RPS19A (Small ribosomal subunit protein eS19z), Arabidopsis thaliana

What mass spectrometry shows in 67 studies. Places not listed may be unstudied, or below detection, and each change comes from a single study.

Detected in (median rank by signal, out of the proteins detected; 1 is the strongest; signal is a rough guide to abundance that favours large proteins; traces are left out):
mature pollen	no. 120 of 3700 (1 study)
seed	no. 170 of 4600 (2 studies, 160 to 180)
whole plant	no. 220 of 4600 (5 studies, 180 to 290)
root	no. 330 of 4800 (5 studies, 280 to 2800)
leaf trichomes	no. 160 of 940 (1 study)
cultured cells	no. 320 of 3500 (3 studies, 250 to 530)
rosette	no. 340 of 3100 (4 studies, 130 to 600)
shoot	no. 410 of 4400 (5 studies, 190 to 3500)
seedling	no. 520 of 3800 (20 studies, middle half 250 to 720)
embryo	no. 390 of 1900 (1 study)
cell suspension culture	no. 740 of 4800 (1 study)
leaf	no. 540 of 2600 (14 studies, middle half 400 to 990)
seedling (Arabidopsis thaliana with Actinacidiphila cocklensis)	no. 590 of 2400 (1 study)
seedling (Arabidopsis thaliana with Actinacidiphila bryophytorum)	no. 600 of 2400 (1 study)
leaf epidermis	no. 1400 of 3700 (1 study)
leaf epidermis (Arabidopsis thaliana with Fusarium graminearum)	no. 1600 of 3600 (1 study)

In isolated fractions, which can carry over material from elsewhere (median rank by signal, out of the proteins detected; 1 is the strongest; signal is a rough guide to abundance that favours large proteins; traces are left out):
seed, monosomes	no. 89 of 6300 (1 study)
leaf, endogenous peptides	no. 16 of 180 (1 study)
seed, polysomes	no. 150 of 5300 (1 study)
inflorescence, nuclei-enriched extract	no. 250 of 3200 (1 study)
cultured cells, clathrin-coated vesicles	no. 300 of 3400 (1 study)
leaf, thylakoid membranes	no. 250 of 2000 (1 study)
cell suspension culture, soluble fraction	no. 690 of 6000 (1 study)
cotyledon, soluble fraction	no. 460 of 1800 (1 study)
leaf, cell wall	no. 630 of 2300 (1 study)

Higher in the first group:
lincomycin vs untreated, in Col-0 — 6-day-old Arabidopsis thaliana Col-0 seedlings — 1.9x (n=3)
lincomycin vs untreated, in gun1-102 mutant — 6-day-old Arabidopsis thaliana gun1-102 mutant seedlings — 2.3x (n=3)

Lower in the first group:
Cvi-0 vs Col-0, imbibed seeds, monosomal fraction — seeds of Arabidopsis thaliana accession Cvi-0 vs seeds of Arabidopsis thaliana accession Col-0 — 3.7x (n=3)
Cvi-0 vs Col-0, imbibed seeds, polysomal fraction — seeds of Arabidopsis thaliana accession Cvi-0 vs seeds of Arabidopsis thaliana accession Col-0 — 2.3x (n=3)

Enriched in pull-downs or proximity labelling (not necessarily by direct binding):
UV crosslinked vs non-crosslinked oligo(dT) capture — oligo(dT) RNA interactome capture pull-downs from leaves of mature Arabidopsis thaliana Col-0 plants — quantified only in UV crosslinked (n=4)
3HA-FBW2 pull-down in ago1-27 mutant vs Col-0 control — anti-HA immunoprecipitates from Arabidopsis thaliana seedlings — 7.4x (n=4)
TML-GFP pull-down vs Col-0 control pull-down — anti-GFP pull-downs from 5-day-old Arabidopsis thaliana seedlings — 4x (n=3)